Proteins in the membrane fraction of the human glioblastoma invasive-margin cell line GIN8 [1-171 of 4114]

GIN8 is a patient-derived cell line established from the fluorescent (5-ALA positive) invasive margin of an IDH-wild-type glioblastoma, the region left behind after surgery. Cells were grown in DMEM with 10% fetal bovine serum, and a crude membrane pellet was collected at 10,000 g after removal of nuclei and debris, then analysed by label-free SWATH mass spectrometry.

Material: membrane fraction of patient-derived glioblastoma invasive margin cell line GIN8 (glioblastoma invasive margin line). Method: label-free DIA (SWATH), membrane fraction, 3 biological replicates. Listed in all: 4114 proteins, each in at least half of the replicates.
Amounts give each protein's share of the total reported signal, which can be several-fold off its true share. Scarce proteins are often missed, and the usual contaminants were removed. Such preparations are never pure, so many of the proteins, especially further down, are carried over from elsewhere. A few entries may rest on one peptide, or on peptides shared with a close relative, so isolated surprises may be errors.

1. ACTG1 (Actin, cytoplasmic 2) [2.7%, annotated in: cytoplasm and cytoskeleton]
2. GAPDH (Glyceraldehyde-3-phosphate dehydrogenase) [1.7%, annotated in: cytoplasm and cytosol]
3. ANXA2 (Annexin A2) [1.3%, annotated in: secreted and extracellular space]
4. VIM (Vimentin) [1.2%, annotated in: cytoplasm and cytoskeleton]
5. RPS27A (Ubiquitin-ribosomal protein eS31 fusion protein) [0.88%, annotated in: cytoplasm and nucleus]
6. LGALS1 (Galectin-1) [0.71%, annotated in: secreted and extracellular space]
7. TUBB6 (Tubulin beta-6 chain) [0.69%, annotated in: cytoplasm and cytoskeleton]
8. RAB13 (Ras-related protein Rab-13) [0.55%, annotated in: cell membrane and cytoplasmic vesicle membrane]
9. PPIA (Peptidyl-prolyl cis-trans isomerase A) [0.54%, annotated in: cytoplasm and secreted]
10. GNAS (Guanine nucleotide-binding protein G(s) subunit alpha isoforms XLas) [0.5%, annotated in: cell membrane and apical cell membrane]
11. PKM (Pyruvate kinase PKM) [0.49%, annotated in: cytoplasm and nucleus]
12. YWHAE (14-3-3 protein epsilon) [0.49%, annotated in: nucleus and cytoplasm]
13. EEF1A1 (Elongation factor 1-alpha 1) [0.49%, annotated in: cytoplasm and nucleus]
14. AHNAK (Neuroblast differentiation-associated protein AHNAK) [0.48%, annotated in: nucleus]
15. HLA-A (HLA class I histocompatibility antigen, A alpha chain) [0.47%, annotated in: cell membrane and endoplasmic reticulum]
16. SLC25A6 (ADP/ATP translocase 3) [0.47%, annotated in: mitochondrion and membrane]
17. PFN1 (Profilin-1) [0.45%, annotated in: cytoplasm and cytoskeleton]
18. ITGB1 (Integrin beta-1) [0.43%, annotated in: cell membrane and cell projection]
19. CFL1 (Cofilin-1) [0.42%, annotated in: nucleus and cytoplasm]
20. HSPE1 (10 kDa heat shock protein, mitochondrial) [0.41%, annotated in: mitochondrion]
21. HSPA5 (Endoplasmic reticulum chaperone BiP) [0.39%, annotated in: endoplasmic reticulum and melanosome]
22. TUBA1C (Tubulin alpha-1C chain) [0.37%, annotated in: cytoplasm and cytoskeleton]
23. HSP90AA1 (Heat shock protein HSP 90-alpha) [0.37%, annotated in: nucleus and cytoplasm]
24. GNB4 (Guanine nucleotide-binding protein subunit beta-4) [0.37%]
25. TUBA4A (Tubulin alpha-4A chain) [0.36%, annotated in: cytoplasm and cytoskeleton]
26. CCT5 (T-complex protein 1 subunit epsilon) [0.34%, annotated in: cytoplasm and cytoskeleton]
27. TUBB (Tubulin beta chain) [0.34%, annotated in: cytoplasm and cytoskeleton]
28. ITGB6 (Integrin beta-6) [0.33%, annotated in: cell membrane and cell junction]
29. SRC (Proto-oncogene tyrosine-protein kinase Src) [0.33%, annotated in: cell membrane and mitochondrion]
30. ENO1 (Alpha-enolase) [0.32%, annotated in: cytoplasm and cell membrane]
31. MYH9 (Myosin-9) [0.31%, annotated in: cytoplasm and cytoskeleton]
32. PPIB (Peptidyl-prolyl cis-trans isomerase B) [0.3%, annotated in: virion and endoplasmic reticulum]
33. HSP90B1 (Endoplasmin) [0.3%, annotated in: endoplasmic reticulum and sarcoplasmic reticulum lumen]
34. RAB15 (Ras-related protein Rab-15) [0.3%, annotated in: cell membrane]
35. CALR (Calreticulin) [0.3%, annotated in: endoplasmic reticulum and cytoplasm]
36. ANXA5 (Annexin A5) [0.29%]
37. HSPA8 (Heat shock cognate 71 kDa protein) [0.29%, annotated in: cytoplasm and melanosome]
38. CTSD (Cathepsin D) [0.29%, annotated in: lysosome and melanosome]
39. TUBB3 (Tubulin beta-3 chain) [0.28%, annotated in: cytoplasm and cytoskeleton]
40. RPL27A (Large ribosomal subunit protein uL15) [0.28%, annotated in: cytoplasm]
41. CD44 (CD44 antigen) [0.27%, annotated in: cell membrane and cell projection]
42. RPS16 (Small ribosomal subunit protein uS9) [0.27%, annotated in: cytoplasm and nucleus]
43. RACK1 (Small ribosomal subunit protein RACK1) [0.26%, annotated in: cell membrane and cytoplasm]
44. RPL4 (Large ribosomal subunit protein uL4) [0.26%, annotated in: cytoplasm]
45. SLC25A5 (ADP/ATP translocase 2) [0.26%, annotated in: mitochondrion and membrane]
46. ALDOA (Fructose-bisphosphate aldolase A) [0.26%, annotated in: cytoplasm and myofibril]
47. MSN (Moesin) [0.26%, annotated in: cell membrane and cytoplasm]
48. RPS13 (Small ribosomal subunit protein uS15) [0.25%, annotated in: cytoplasm and nucleus]
49. RPS15A (Small ribosomal subunit protein uS8) [0.25%, annotated in: cytoplasm and nucleus]
50. HSPD1 (60 kDa heat shock protein, mitochondrial) [0.25%, annotated in: mitochondrion]
51. YWHAH (14-3-3 protein eta) [0.25%]
52. LAMP1 (Lysosome-associated membrane glycoprotein 1) [0.25%, annotated in: lysosome and endosome membrane]
53. NME2 (Nucleoside diphosphate kinase B) [0.25%, annotated in: cytoplasm and cell projection]
54. RPL6 (Large ribosomal subunit protein eL6) [0.24%, annotated in: cytoplasm and cytosol]
55. ATP5F1A (ATP synthase F(1) complex subunit alpha, mitochondrial) [0.24%, annotated in: mitochondrion and cell membrane]
56. ITGA3 (Integrin alpha-3) [0.24%, annotated in: cell membrane and cell projection]
57. RPS25 (Small ribosomal subunit protein eS25) [0.24%, annotated in: cytoplasm]
58. MDH2 (Malate dehydrogenase, mitochondrial) [0.23%, annotated in: mitochondrion]
59. YWHAZ (14-3-3 protein zeta/delta) [0.23%, annotated in: cytoplasm and melanosome]
60. RPL13A (Large ribosomal subunit protein uL13) [0.23%, annotated in: cytoplasm]
61. VDAC1 (Non-selective voltage-gated ion channel VDAC1) [0.23%, annotated in: mitochondrion and cell membrane]
62. RPS9 (Small ribosomal subunit protein uS4) [0.23%, annotated in: cytoplasm and nucleus]
63. RPL27 (Large ribosomal subunit protein eL27) [0.23%, annotated in: cytoplasm and cytosol]
64. LRRC59 (Leucine-rich repeat-containing protein 59) [0.23%, annotated in: microsome membrane and endoplasmic reticulum]
65. ANXA1 (Annexin A1) [0.23%, annotated in: nucleus and cytoplasm]
66. HSP90AB1 (Heat shock protein HSP 90-beta) [0.23%, annotated in: cytoplasm and melanosome]
67. CAV1 (Caveolin-1) [0.22%, annotated in: Golgi and cell membrane]
68. MYL9 (Myosin regulatory light polypeptide 9) [0.22%, annotated in: cytoplasm and cytoskeleton]
69. TUBB4B (Tubulin beta-4B chain) [0.22%, annotated in: cytoplasm and cytoskeleton]
70. RPS3 (Small ribosomal subunit protein uS3) [0.22%, annotated in: cytoplasm and nucleus]
71. SLC25A3 (Solute carrier family 25 member 3) [0.22%, annotated in: mitochondrion]
72. EIF4A1 (Eukaryotic initiation factor 4A-I) [0.22%, annotated in: cytoplasm and perinuclear region]
73. PRDX1 (Peroxiredoxin-1) [0.22%, annotated in: cytoplasm and melanosome]
74. RPL34 (Large ribosomal subunit protein eL34) [0.22%, annotated in: cytoplasm and cytosol]
75. RPS11 (Small ribosomal subunit protein uS17) [0.22%, annotated in: cytoplasm and nucleus]
76. ANXA6 (Annexin A6) [0.21%, annotated in: cytoplasm and melanosome]
77. RPS26 (Small ribosomal subunit protein eS26) [0.21%, annotated in: cytoplasm and cytosol]
78. ACTN4 (Alpha-actinin-4) [0.21%, annotated in: nucleus and cytoplasm]
79. RPL7A (Large ribosomal subunit protein eL8) [0.21%, annotated in: cytoplasm]
80. RPL13 (Large ribosomal subunit protein eL13) [0.21%, annotated in: cytoplasm]
81. ATP1A1 (Sodium/potassium-transporting ATPase subunit alpha-1) [0.21%, annotated in: cell membrane and basolateral cell membrane]
82. RPL22 (Large ribosomal subunit protein eL22) [0.2%, annotated in: cytoplasm]
83. RPLP0 (Large ribosomal subunit protein uL10) [0.2%, annotated in: nucleus and cytoplasm]
84. RPS3A (Small ribosomal subunit protein eS1) [0.2%, annotated in: cytoplasm and nucleus]
85. CD63 (CD63 antigen) [0.2%, annotated in: cell membrane and lysosome]
86. RPL10A (Large ribosomal subunit protein uL1) [0.2%, annotated in: cytoplasm]
87. CANX (Calnexin) [0.2%, annotated in: endoplasmic reticulum and mitochondrion]
88. PDIA3 (Protein disulfide-isomerase A3) [0.2%, annotated in: endoplasmic reticulum and melanosome]
89. RPS18 (Small ribosomal subunit protein uS13) [0.2%, annotated in: cytoplasm]
90. PRDX2 (Peroxiredoxin-2) [0.19%, annotated in: cytoplasm]
91. RPL26 (Large ribosomal subunit protein uL24) [0.19%, annotated in: cytoplasm]
92. RPS6 (Small ribosomal subunit protein eS6) [0.19%, annotated in: cytoplasm and nucleus]
93. RPS4X (Small ribosomal subunit protein eS4, X isoform) [0.19%, annotated in: cytoplasm and nucleus]
94. H2BC12/H2BC12L/H2BC5/… (Histone H2B type 1-K) [0.19%, annotated in: nucleus and chromosome]
95. RPSA (Small ribosomal subunit protein uS2) [0.19%, annotated in: cell membrane and cytoplasm]
96. HSPB1 (Heat shock protein beta-1) [0.19%, annotated in: cytoplasm and nucleus]
97. RPL31 (Large ribosomal subunit protein eL31) [0.19%, annotated in: cytoplasm]
98. RAB7A (Ras-related protein Rab-7a) [0.19%, annotated in: cytoplasmic vesicle and phagosome membrane]
99. RPL7 (Large ribosomal subunit protein uL30) [0.18%, annotated in: cytoplasm]
100. LDHA (L-lactate dehydrogenase A chain) [0.18%, annotated in: cytoplasm]
101. RPL18 (Large ribosomal subunit protein eL18) [0.18%, annotated in: cytoplasm and cytosol]
102. ATP5F1B (ATP synthase F(1) complex subunit beta, mitochondrial) [0.18%, annotated in: mitochondrion]
103. THY1 (Thy-1 membrane glycoprotein) [0.18%, annotated in: cell membrane]
104. TAGLN2 (Transgelin-2) [0.18%]
105. HLA-B (HLA class I histocompatibility antigen, B alpha chain) [0.18%, annotated in: cell membrane and endoplasmic reticulum]
106. LAMP2 (Lysosome-associated membrane glycoprotein 2) [0.18%, annotated in: lysosome and endosome membrane]
107. ABCB6 (ATP-binding cassette sub-family B member 6) [0.18%, annotated in: cell membrane and mitochondrion]
108. RPS23 (Small ribosomal subunit protein uS12) [0.18%, annotated in: cytoplasm and cytosol]
109. RPL24 (Large ribosomal subunit protein eL24) [0.18%, annotated in: cytoplasm]
110. RAB5C (Ras-related protein Rab-5C) [0.18%, annotated in: cell membrane and early endosome membrane]
111. RPL23A (Large ribosomal subunit protein uL23) [0.18%, annotated in: cytoplasm and nucleus]
112. P4HB (Protein disulfide-isomerase) [0.18%, annotated in: endoplasmic reticulum and melanosome]
113. RPL8 (Large ribosomal subunit protein uL2) [0.18%, annotated in: cytoplasm]
114. ARF4 (ADP-ribosylation factor 4) [0.18%, annotated in: Golgi and membrane]
115. H2AX (Histone H2AX) [0.18%, annotated in: nucleus and chromosome]
116. CAVIN1 (Caveolae-associated protein 1) [0.17%, annotated in: membrane and caveola]
117. RPL12 (Large ribosomal subunit protein uL11) [0.17%, annotated in: cytoplasm]
118. FLNA (Filamin-A) [0.17%, annotated in: cytoplasm and cell cortex]
119. TXN (Thioredoxin) [0.17%, annotated in: nucleus and cytoplasm]
120. RAP1A (Ras-related protein Rap-1A) [0.17%, annotated in: cell membrane and cytoplasm]
121. RPS7 (Small ribosomal subunit protein eS7) [0.17%, annotated in: cytoplasm and cytoskeleton]
122. RAC1 (Ras-related C3 botulinum toxin substrate 1) [0.16%, annotated in: cell membrane and melanosome]
123. RPL35 (Large ribosomal subunit protein uL29) [0.16%, annotated in: cytoplasm]
124. EEF2 (Elongation factor 2) [0.16%, annotated in: cytoplasm and nucleus]
125. EIF5A (Eukaryotic translation initiation factor 5A-1) [0.16%, annotated in: cytoplasm and nucleus]
126. CS (Citrate synthase, mitochondrial) [0.16%, annotated in: mitochondrion]
127. RPS20 (Small ribosomal subunit protein uS10) [0.16%, annotated in: cytoplasm]
128. RPL9 (Large ribosomal subunit protein uL6) [0.16%, annotated in: cytoplasm]
129. PRDX4 (Peroxiredoxin-4) [0.15%, annotated in: cytoplasm and endoplasmic reticulum]
130. S100A10 (Protein S100-A10) [0.15%]
131. RPL14 (Large ribosomal subunit protein eL14) [0.15%, annotated in: cytoplasm]
132. RPS2 (Small ribosomal subunit protein uS5) [0.15%, annotated in: cytoplasm and nucleus]
133. PRKCSH (Glucosidase 2 subunit beta) [0.15%, annotated in: endoplasmic reticulum]
134. RAB11B (Ras-related protein Rab-11B) [0.15%, annotated in: recycling endosome membrane and cytoplasmic vesicle]
135. RPL28 (Large ribosomal subunit protein eL28) [0.15%, annotated in: cytoplasm]
136. HSPA9 (Stress-70 protein, mitochondrial) [0.15%, annotated in: mitochondrion and nucleus]
137. BSG (Basigin) [0.15%, annotated in: melanosome and cell membrane]
138. H1-1 (Histone H1.1) [0.15%, annotated in: nucleus and chromosome]
139. RPL3 (Large ribosomal subunit protein uL3) [0.15%, annotated in: nucleus and nucleolus]
140. COL6A3 (Collagen alpha-3(VI) chain) [0.14%, annotated in: secreted and extracellular space]
141. RPL38 (Large ribosomal subunit protein eL38) [0.14%, annotated in: cytoplasm]
142. LDHB (L-lactate dehydrogenase B chain) [0.14%, annotated in: cytoplasm and mitochondrion]
143. H4C1 (Histone H4) [0.14%, annotated in: nucleus and chromosome]
144. BCAP31 (B-cell receptor-associated protein 31) [0.14%, annotated in: endoplasmic reticulum]
145. RPS8 (Small ribosomal subunit protein eS8) [0.14%, annotated in: cytoplasm and membrane]
146. CD47 (Leukocyte surface antigen CD47) [0.14%, annotated in: cell membrane]
147. RPS28 (Small ribosomal subunit protein eS28) [0.14%, annotated in: cytoplasm and cytosol]
148. RPL30 (Large ribosomal subunit protein eL30) [0.14%, annotated in: cytoplasm]
149. CYB5R3 (NADH-cytochrome b5 reductase 3) [0.14%, annotated in: endoplasmic reticulum and mitochondrion]
150. FAU (Ubiquitin-like FUBI-ribosomal protein eS30 fusion protein) [0.13%, annotated in: cytoplasm and nucleus]
151. CALU (Calumenin) [0.13%, annotated in: endoplasmic reticulum and Golgi]
152. GNB1 (Guanine nucleotide-binding protein G(I)/G(S)/G(T) subunit beta-1) [0.13%]
153. RPL11 (Large ribosomal subunit protein uL5) [0.13%, annotated in: nucleus and nucleolus]
154. ACTN1 (Alpha-actinin-1) [0.13%, annotated in: cytoplasm and cytoskeleton]
155. RPL23 (Large ribosomal subunit protein uL14) [0.13%, annotated in: cytoplasm]
156. IKBIP (Inhibitor of nuclear factor kappa-B kinase-interacting protein) [0.13%, annotated in: endoplasmic reticulum]
157. UGT2B17/UGT2B15/UGT2B4/… (UDP-glucuronosyltransferase 2B17) [0.13%, detected in 2 of 3, annotated in: endoplasmic reticulum]
158. PDIA6 (Protein disulfide-isomerase A6) [0.13%, annotated in: endoplasmic reticulum and cell membrane]
159. RALA (Ras-related protein Ral-A) [0.13%, annotated in: cell membrane and cleavage furrow]
160. TPT1 (Translationally-controlled tumor protein) [0.13%, annotated in: cytoplasm]
161. CYCS (Cytochrome c) [0.13%, annotated in: mitochondrion]
162. H1-4 (Histone H1.4) [0.13%, annotated in: nucleus and chromosome]
163. ERP29 (Endoplasmic reticulum resident protein 29) [0.13%, annotated in: endoplasmic reticulum and melanosome]
164. PCBP2 (Poly(rC)-binding protein 2) [0.12%, annotated in: nucleus and cytoplasm]
165. COX4I1 (Cytochrome c oxidase subunit 4 isoform 1, mitochondrial) [0.12%, annotated in: mitochondrion]
166. TPM4 (Tropomyosin alpha-4 chain) [0.12%, annotated in: cytoplasm and cytoskeleton]
167. SEPTIN7 (Septin-7) [0.12%, annotated in: cytoplasm and chromosome]
168. RPS19 (Small ribosomal subunit protein eS19) [0.12%, annotated in: cytoplasm and nucleus]
169. RPL10 (Large ribosomal subunit protein uL16) [0.12%, annotated in: cytoplasm]
170. RPL35A (Large ribosomal subunit protein eL33) [0.12%, annotated in: cytoplasm]
171. RPL21 (Large ribosomal subunit protein eL21) [0.12%, annotated in: cytoplasm and cytosol]

Surface and adhesion proteins such as HLA-A, integrins beta-1 and beta-6, CD44 and moesin rank among the most abundant, alongside vimentin. Cytosolic glycolytic enzymes, chaperones and ribosomal proteins are also prominent because the pellet is a crude membrane preparation.